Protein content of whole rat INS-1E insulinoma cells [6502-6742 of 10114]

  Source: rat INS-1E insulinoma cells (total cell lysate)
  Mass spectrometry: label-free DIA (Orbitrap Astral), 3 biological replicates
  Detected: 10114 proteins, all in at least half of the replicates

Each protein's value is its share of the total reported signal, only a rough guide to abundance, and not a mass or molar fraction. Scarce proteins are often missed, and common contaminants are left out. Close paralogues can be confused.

Rank	Gene	Protein	Share (ppm)
6502	Trim44	Tripartite motif-containing protein 44	6.4
6503	Slc8a2	Sodium/calcium exchanger 2	6.4
6504	Gas2l1	Growth arrest-specific 2 like 1	6.4
6505	Elavl2	ELAV-like protein	6.4
6506	Chd2	Chromodomain helicase DNA binding protein 2	6.4
6507	Ly6h	DNA topoisomerase I mitochondrial	6.4
6508	Dolk	dolichol kinase	6.4
6509	Nrcam	Neuronal cell adhesion molecule	6.4
6510	Bop1	Ribosome biogenesis protein BOP1	6.4
6511	Scmh1	SAM domain-containing protein	6.4
6512	Cd99l2	CD99 antigen-like protein 2	6.4
6513	Fam204a	Family with sequence similarity 204, member A	6.4
6514	Pkdcc	Extracellular tyrosine-protein kinase PKDCC	6.4
6515	Vav3	Vav guanine nucleotide exchange factor 3	6.4
6516	Baz2a	Bromodomain adjacent to zinc finger domain protein 2B	6.4
6517	Plekhg3	Pleckstrin homology and RhoGEF domain containing G3	6.4
6518	Ahi1	Abelson helper integration site 1	6.3
6519	Syf2	Pre-mRNA-splicing factor SYF2	6.3
6520	C20h6orf89	Similar to human chromosome 6 open reading frame 89	6.3
6521	Pde2a	Phosphodiesterase	6.3
6522	Cacng4	Voltage-dependent calcium channel gamma-4 subunit	6.3
6523	Tent4a	Terminal nucleotidyltransferase 4A	6.3
6524	Snx7	Sorting nexin 7	6.3
6525	Cenpe	Centromere-associated protein E	6.3
6526	Nkx6-1	Homeobox protein Nkx-6.1	6.3
6527	Edrf1	Erythroid differentiation regulatory factor 1	6.3
6528	Isg20l1	Interferon stimulated exonuclease gene 20 like 1	6.3
6529	Ercc6	DNA excision repair protein ERCC-6	6.3
6530	Atg101	Autophagy-related protein 101	6.3
6531	Bcl2l14	Apoptosis facilitator Bcl-2-like protein 14	6.3
6532	Aatk	Apoptosis-associated tyrosine kinase	6.3
6533	Bbs7	Bardet-Biedl syndrome 7	6.3
6534	Amn1	Protein AMN1 homolog	6.3
6535	Ksr2	Kinase suppressor of ras 2	6.3
6536	Tfeb	Transcription factor EB	6.3
6537	Slc22a17	Solute carrier family 22, member 17	6.3
6538	Ndor1	NADPH-dependent diflavin oxidoreductase 1	6.3
6539	Zc3h3	Zinc finger CCCH type containing 3	6.3
6540	Dnlz	DNL-type zinc finger	6.3
6541	Usf1	Upstream stimulatory factor 1	6.3
6542	Zpr1	Zinc finger protein ZPR1	6.3
6543	Pcsk1n	ProSAAS	6.3
6544	Zbtb1	Zinc finger and BTB domain containing 1	6.3
6545	Slc35e2b	Solute carrier family 35, member E2B	6.3
6546	Lyrm1	LYR motif-containing protein 1	6.3
6547	Taf8	Transcription initiation factor TFIID subunit 8	6.2
6548	Snx16	Sorting nexin-16	6.2
6549	Szt2	SZT2 subunit of KICSTOR complex	6.2
6550	Smim7	Small integral membrane protein 7	6.2
6551	Klf9	KLF transcription factor 9	6.2
6552	Gabbr2	Gamma-aminobutyric acid type B receptor subunit 2	6.2
6553	Txnip	Thioredoxin-interacting protein	6.2
6554	Cmtm8	CKLF-like MARVEL transmembrane domain containing 8	6.2
6555	Depdc5	GATOR1 complex protein DEPDC5	6.2
6556	Haus8	HAUS augmin-like complex subunit 8	6.2
6557	Pex5	Peroxisomal targeting signal 1 receptor	6.2
6558	Gipc2	PDZ domain-containing protein GIPC2	6.2
6559	Usp1	Ubiquitin carboxyl-terminal hydrolase 1	6.2
6560	Ccdc92b	Coiled-coil domain containing 92B	6.2
6561	Pan3	PAN2-PAN3 deadenylation complex subunit PAN3	6.2
6562	Acad10	Acyl-CoA dehydrogenase family, member 10	6.2
6563	Abcg3l2	ATP-binding cassette, subfamily G (WHITE), member 3-like 4	6.2
6564	A3galt2	Alpha-1,3-galactosyltransferase 2	6.2
6565	Isoc2a	Isochorismatase domain containing 2A	6.2
6566	Pex26	Peroxisomal biogenesis factor 26	6.2
6567	Setd2	[histone H3]-lysine(36) N-trimethyltransferase	6.1
6568	Ap5b1	AP-5 complex subunit beta-1	6.1
6569	P33monox	Putative monooxygenase p33MONOX	6.1
6570	Slc36a4	Solute carrier family 36 member 4	6.1
6571	Elmo3	Engulfment and cell motility protein 3	6.1
6572	Pde9a	High affinity cGMP-specific 3',5'-cyclic phosphodiesterase 9A	6.1
6573	Cenpp	Centromere protein P	6.1
6574	Ap4s1	AP complex subunit sigma	6.1
6575	Pycr1	Pyrroline-5-carboxylate reductase	6.1
6576	Tmc5	Transmembrane channel-like protein	6.1
6577	Arap2	Arf-GAP with Rho-GAP domain, ANK repeat and PH domain-containing protein 2	6.1
6578	Ttc3	RING-type E3 ubiquitin transferase	6.1
6579	Dgke	Diacylglycerol kinase	6.1
6580	Mpv17	Mitochondrial inner membrane protein Mpv17	6.1
6581	Haus7	HAUS augmin-like complex, subunit 7	6.1
6582	Prkd1	Serine/threonine-protein kinase D1	6.1
6583	Actn2	Actinin alpha 2	6.1
6584	Mgat4a	Alpha-1,3-mannosyl-glycoprotein 4-beta-N-acetylglucosaminyltransferase A	6.1
6585	Plcl1	Inactive phospholipase C-like protein 1	6.1
6586	Lrsam1	E3 ubiquitin-protein ligase LRSAM1	6.1
6587	Trim59	Tripartite motif-containing protein 59	6.1
6588	Cdk5rap1	Mitochondrial tRNA methylthiotransferase CDK5RAP1	6.1
6589	Kcnk6	Potassium channel subfamily K member 6	6.1
6590	Samd1	Sterile alpha motif domain containing 1	6.1
6591	Arrb1	Beta-arrestin-1	6.1
6592	Cilp2	Cartilage intermediate layer protein 2	6.1
6593	Plekhb2	Pleckstrin homology domain containing B2	6.1
6594	Hgh1	Protein HGH1 homolog	6.1
6595	Cnep1r1	Nuclear envelope phosphatase-regulatory subunit 1	6.1
6596	Gab1	GRB2-associated binding protein 1	6.1
6597	Wdr89	WD repeat-containing protein 89	6.1
6598	Large1	LARGE xylosyl- and glucuronyltransferase 1	6.1
6599	Katna1	Katanin p60 ATPase-containing subunit A1	6.1
6600	Lrrc8b	Leucine rich repeat containing 8 VRAC subunit B	6.1
6601	Firrm	FIGNL1-interacting regulator of recombination and mitosis	6.1
6602	Dixdc1	Dixin	6
6603	Gramd4	GRAM domain-containing protein 4	6
6604	Gcnt2	Glucosaminyl (N-acetyl) transferase 2	6
6605	Ift81	Intraflagellar transport protein 81 homolog	6
6606	Rcan3	RCAN family member 3	6
6607	Ube2e3	E2 ubiquitin-conjugating enzyme	6
6608	Ptma	Prothymosin alpha	6
6609	Gdf11	Growth/differentiation factor 11	6
6610	Ppp1r11	E3 ubiquitin-protein ligase PPP1R11	6
6611	Mastl	Serine/threonine-protein kinase greatwall	6
6612	Frmd5	FERM domain containing 5	6
6613	Ino80d	INO80 complex subunit D	6
6614	Sidt2	SID1 transmembrane family member 2	6
6615	Glmp	Glycosylated lysosomal membrane protein	6
6616	Syt11	Synaptotagmin-11	6
6617	Pik3r2	Phosphatidylinositol 3-kinase regulatory subunit beta	6
6618	Galc	Galactocerebrosidase	6
6619	Mad2l1bp	MAD2L1 binding protein	6
6620	Ferry3	FERRY endosomal RAB5 effector complex subunit 3	6
6621	Med27	Mediator of RNA polymerase II transcription subunit 27	6
6622	Kdm1b	[histone-H3]-N(6),N(6)-dimethyl-L-lysine(4) FAD-dependent demethylase	6
6623	Grpel2	GrpE protein homolog	6
6624	Ptpra	Receptor-type tyrosine-protein phosphatase alpha	6
6625	Jade1	Protein Jade-1	6
6626	Fancg	FA complementation group G	6
6627	Top3a	DNA topoisomerase	6
6628	Tti1	TELO2-interacting protein 1 homolog	6
6629	Shcbp1	SHC SH2 domain-binding protein 1	6
6630	Vps54	Vacuolar protein sorting-associated protein 54	6
6631	Jazf1	JAZF zinc finger 1	6
6632	Dsn1	DSN1 component of MIS12 kinetochore complex	5.9
6633	Ddx28	RNA helicase	5.9
6634	Fbxw17	F-box and WD-40 domain protein 17	5.9
6635	Nsg1	Neuronal vesicle trafficking-associated protein 1	5.9
6636	St3gal5	Lactosylceramide alpha-2,3-sialyltransferase	5.9
6637	Ttf2	Transcription termination factor 2	5.9
6638	Cdk5rap2	CDK5 regulatory subunit-associated protein 2	5.9
6639	Bcl10	B-cell lymphoma/leukemia 10	5.9
6640	Bag4	BAG cochaperone 4	5.9
6641	Col2a1	Collagen type II alpha 1 chain	5.9
6642	Senp8	Sentrin-specific protease 8	5.9
6643	C1d	Nuclear nucleic acid-binding protein C1D	5.9
6644	Abhd13	Protein ABHD13	5.9
6645	Pmvk	Phosphomevalonate kinase	5.9
6646	Dhx34	DExH-box helicase 34	5.9
6647	Usp22	Ubiquitin carboxyl-terminal hydrolase	5.9
6648	Adcyap1r1	Pituitary adenylate cyclase-activating polypeptide type I receptor	5.9
6649	Zscan22	Zinc finger and SCAN domain containing 22	5.9
6650	Arhgap10	Rho GTPase activating protein 10	5.9
6651	L3mbtl2	Lethal(3)malignant brain tumor-like protein 2	5.9
6652	Psmb10	Proteasome subunit beta type-10	5.9
6653	Nnmt	Nicotinamide N-methyltransferase	5.9
6654	Sigirr	Single Ig and TIR domain containing	5.9
6655	Lurap1l	Leucine rich adaptor protein 1-like	5.9
6656	Mtres1	Mitochondrial transcription rescue factor 1	5.9
6657	Hmbox1	Homeobox containing 1	5.9
6658	Sap30l	Histone deacetylase complex subunit SAP30L	5.9
6659	Fbxl18	F-box and leucine-rich repeat protein 18	5.9
6660	Fam193a	Family with sequence similarity 193, member A	5.9
6661	Rrp9	U3 small nucleolar RNA-interacting protein 2	5.9
6662	Ube2l6	Ubiquitin/ISG15-conjugating enzyme E2 L6	5.9
6663	Nin	Ninein	5.9
6664	Dock9	Dedicator of cytokinesis 9	5.9
6665	Micall2	MICAL-like 2	5.9
6666	Rnf216	Ring finger protein 216	5.9
6667	Ezh1	[histone H3]-lysine(27) N-trimethyltransferase	5.9
6668	Chn3	Chimaerin	5.9
6669	Cdc42ep4	CDC42 effector protein 4	5.9
6670	Vps72	Vacuolar protein sorting-associated protein 72 homolog	5.8
6671	Dph5	diphthine methyl ester synthase	5.8
6672	R3hcc1	R3H domain and coiled-coil containing 1	5.8
6673	Hsd3b7	Hydroxy-delta-5-steroid dehydrogenase, 3 beta- and steroid delta-isomerase 7	5.8
6674	Llgl1	Lethal(2) giant larvae protein homolog 1	5.8
6675	Yju2	Splicing factor YJU2	5.8
6676	Pabir1	P2R1A-PPP2R2A-interacting phosphatase regulator 1	5.8
6677	Sgsm1	Small G protein signaling modulator 1	5.8
6678	Kbtbd4	Kelch repeat and BTB domain containing 4	5.8
6679	Syt17	Synaptotagmin-17	5.8
6680	Nmnat1	Nicotinamide-nucleotide adenylyltransferase	5.8
6681	Pcdhb2	Protocadherin beta 2	5.8
6682	Pwwp3a	PWWP domain-containing DNA repair factor 3A	5.8
6683	Limk1	LIM domain kinase 1	5.8
6684	C5h1orf122	Similar to human chromosome 1 open reading frame 122	5.8
6685	Mlkl	Mixed lineage kinase domain-like protein	5.8
6686	Tsku	Tsukushi	5.8
6687	Smad1	Mothers against decapentaplegic homolog	5.8
6688	Mtfr1	Mitochondrial fission regulator 1	5.8
6689	Socs2	Suppressor of cytokine signaling 2	5.8
6690	Crtc2	CREB-regulated transcription coactivator 2	5.8
6691	Nfyb	Nuclear transcription factor Y subunit beta	5.8
6692	Cep85	Centrosomal protein 85	5.8
6693	Lmbr1	Limb development membrane protein 1	5.8
6694	Kat5	Histone acetyltransferase KAT5	5.8
6695	Epc1	Enhancer of polycomb homolog	5.8
6696	Ptp4a1	Protein tyrosine phosphatase type IVA 1	5.8
6697	Trmt10a	tRNA methyltransferase 10 homolog A	5.7
6698	Tmppe	Transmembrane protein with metallophosphoesterase domain	5.7
6699	Spice1	Spindle and centriole-associated protein 1	5.7
6700	Baz1a	Bromodomain adjacent to zinc finger domain protein 1A	5.7
6701	Triobp	TRIO and F-actin binding protein	5.7
6702	Ppp1r14a	Protein phosphatase 1 regulatory subunit 14A	5.7
6703	Srgap1	SLIT-ROBO Rho GTPase-activating protein 1	5.7
6704	Aldh1a7	Aldehyde dehydrogenase, cytosolic 1	5.7
6705	Gabpb1	GA binding protein transcription factor subunit beta 1	5.7
6706	Nr1d2	Nuclear receptor subfamily 1 group D member 2	5.7
6707	Zfp92	ZFP92 zinc finger protein	5.7
6708	Abi2	Abl-interactor 2	5.7
6709	Gab2	GRB2-associated binding protein 2	5.7
6710	Adat2	Adenosine deaminase, tRNA-specific 2	5.7
6711	Sowahc	Sosondowah ankyrin repeat domain family member C	5.7
6712	Mtrf1l	Peptide chain release factor 1-like, mitochondrial	5.7
6713	Fig4	FIG4 phosphoinositide 5-phosphatase	5.7
6714	Trpa1	Transient receptor potential cation channel subfamily A member 1	5.7
6715	Nek3	Serine/threonine-protein kinase Nek3	5.6
6716	Miga2	Mitoguardin 2	5.6
6717	Utp15	U3 small nucleolar RNA-associated protein 15 homolog	5.6
6718	Tmtc4	Protein O-mannosyl-transferase TMTC4	5.6
6719	Hmces	Abasic site processing protein HMCES	5.6
6720	Bicd2	BICD cargo adaptor 2	5.6
6721	N4bp2l2	NEDD4-binding protein 2-like 2	5.6
6722	Cacna1a	Voltage-dependent P/Q-type calcium channel subunit alpha	5.6
6723	Kdm5b	Lysine-specific demethylase 5B	5.6
6724	Slco3a1	Solute carrier organic anion transporter family member	5.6
6725	Myo15b	Myosin XVB	5.6
6726	Tbck	TBC1 domain containing kinase	5.6
6727	Kif26a	Kinesin family member 26A	5.6
6728	Helq	Helicase POLQ-like	5.6
6729	Map4k5	Mitogen-activated protein kinase kinase kinase kinase	5.6
6730	Nop10	H/ACA ribonucleoprotein complex subunit 3	5.6
6731	B4galt7	Beta-1,4-galactosyltransferase	5.6
6732	Gtf2h4	General transcription factor IIH subunit 4	5.6
6733	Ncoa6	Nuclear receptor coactivator 6	5.6
6734	Malt1	Paracaspase	5.6
6735	Phlpp2	PH domain leucine-rich repeat-containing protein phosphatase 2	5.6
6736	Pcdhb16	Protocadherin beta 17	5.6
6737	Sesn1	Sestrin 1	5.6
6738	Rspry1	Ring finger and SPRY domain containing 1	5.6
6739	Zhx1	Zinc fingers and homeoboxes protein 1	5.6
6740	Osbpl10	Oxysterol-binding protein	5.6
6741	Ccdc97	Coiled-coil domain containing 97	5.6
6742	Lzic	Protein LZIC	5.6